Arabidopsis thaliana KTI4 (Kunitz trypsin inhibitor 4)

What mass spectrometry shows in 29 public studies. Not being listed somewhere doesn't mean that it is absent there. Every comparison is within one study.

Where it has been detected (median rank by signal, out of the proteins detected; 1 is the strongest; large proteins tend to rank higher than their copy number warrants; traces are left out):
  root; rank 280 of 4800 (7 studies, 17 to 4500)
  whole plant; rank 950 of 4600 (5 studies, 730 to 2100)
  seedling; rank 1200 of 4900 (11 studies, middle half 680 to 1500)
  shoot; rank 1700 of 5300 (2 studies, 540 to 2800)
  seedling (Arabidopsis thaliana with Actinacidiphila bryophytorum); rank 1500 of 2400 (1 study)
  seedling (Arabidopsis thaliana with Actinacidiphila cocklensis); rank 1500 of 2400 (1 study)
  leaf epidermis (Arabidopsis thaliana with Fusarium graminearum); rank 1900 of 3600 (1 study)

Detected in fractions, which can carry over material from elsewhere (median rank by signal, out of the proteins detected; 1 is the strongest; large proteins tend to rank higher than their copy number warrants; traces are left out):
  seedling-fungus co-culture, culture medium (Arabidopsis thaliana with Trichoderma harzianum); rank 21 of 560 (1 study)
  leaf apoplast, apoplastic fluid (Arabidopsis thaliana with Albugo candida); rank 220 of 2000 (1 study)
  leaf apoplast, apoplastic fluid (Arabidopsis thaliana with Albugo laibachii); rank 430 of 2000 (1 study)

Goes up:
  pNHP1 line vs wild type, in leaves of 28-day-old Arabidopsis thaliana plants: quantified only in pNHP1 (n=3)
  pNHP2 line vs wild type, in leaves of 28-day-old Arabidopsis thaliana plants: quantified only in pNHP2 (n=3)
  Albugo candida Nc2 infection (10 days) vs uninfected, in apoplastic fluid from leaves of Arabidopsis thaliana: 6-fold (n=3)
  300 mM mannitol vs control, 24 h, in roots of Arabidopsis thaliana Col-0 seedlings: 1.7-fold (n=4)
  10 mM KNO3 vs 1 mM KNO3, in Col-0 wild type, in roots of 11-day-old Arabidopsis thaliana seedlings: 3-fold (n=4)
  72 h white light vs 0 h (etiolated), in whole seedlings of Arabidopsis thaliana Col-0 grown 3 days in the dark: 1.9-fold (n=3)
  96 h white light vs 0 h (etiolated), in whole seedlings of Arabidopsis thaliana Col-0 grown 3 days in the dark: 1.9-fold (n=3)
  heterozygous uS10c deletion vs wild type, in 3-day-old Arabidopsis thaliana seedlings: 8.9-fold (n=3)
  bpg2 mutant with heterozygous uS10c deletion vs wild type, in 3-day-old Arabidopsis thaliana seedlings: 11-fold (n=3)
  150 mM NaCl for 2 days vs untreated, in Col-0, in seedlings of Arabidopsis thaliana Col-0: 3.7-fold (n=3)
  lincomycin vs untreated, in Col-0, in 6-day-old Arabidopsis thaliana Col-0 seedlings: 2.2-fold (n=3)
  lincomycin vs untreated, in gun1-102 mutant, in 6-day-old Arabidopsis thaliana gun1-102 mutant seedlings: 3.1-fold (n=3)
  var1-1 mutant vs wild type, at 22 °C, in whole Arabidopsis thaliana plants: 1.8-fold (n=3)
  var1-1 mutant vs wild type, under cold stress at 12 °C, in whole Arabidopsis thaliana plants: 50-fold (n=3)
  carbon starvation vs control with carbon, in Arabidopsis thaliana Col-0 plants: 8.5-fold (n=4)
  carbon starvation vs control with carbon, in atg5 knockout, in Arabidopsis thaliana plants: 8.5-fold (n=4)
  carbon starvation vs control with carbon, in atg7 knockout, in Arabidopsis thaliana plants: 7.1-fold (n=4)
  carbon starvation vs control with carbon, in atg8 nine-gene mutant, in Arabidopsis thaliana plants: 7.1-fold (n=4)

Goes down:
  G. diazotrophicus PAL5 volatiles (21 days) vs no volatiles, in roots of Arabidopsis thaliana seedlings: 2.1-fold (n=3)
  lon1-1 mutant vs wild type Col-0, in 8-day-old dark-grown seedlings of Arabidopsis thaliana: 2.8-fold (n=3)
  nitrogen starvation vs control with nitrogen, in Arabidopsis thaliana Col-0 plants: 2.9-fold (n=4)
  nitrogen starvation vs control with nitrogen, in atg5 knockout, in Arabidopsis thaliana plants: 2.8-fold (n=4)
  nitrogen starvation vs control with nitrogen, in atg7 knockout, in Arabidopsis thaliana plants: 2.7-fold (n=4)
  nitrogen starvation vs control with nitrogen, in atg8 nine-gene mutant, in Arabidopsis thaliana plants: 4.5-fold (n=4)